VAT1L, Vesicle amine transport 1 like, Equus caballus [F7BQE9]

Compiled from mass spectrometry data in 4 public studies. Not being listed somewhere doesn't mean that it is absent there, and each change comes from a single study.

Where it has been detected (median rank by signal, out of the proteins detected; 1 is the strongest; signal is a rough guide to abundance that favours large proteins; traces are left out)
- myofibroblasts — #780 of 3200 (1 study)
- right atrium — #2000 of 3900 (2 studies, 1200 to 2700)
- left atrium — #2200 of 3800 (2 studies, 1400 to 3100)
- superficial digital flexor tendon — #3100 of 4600 (1 study)
- right ventricle — #3100 of 4600 (1 study)

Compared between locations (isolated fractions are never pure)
- deep digital flexor tendon vs common digital extensor tendon [Equus caballus]: 1.9× lower (n=19)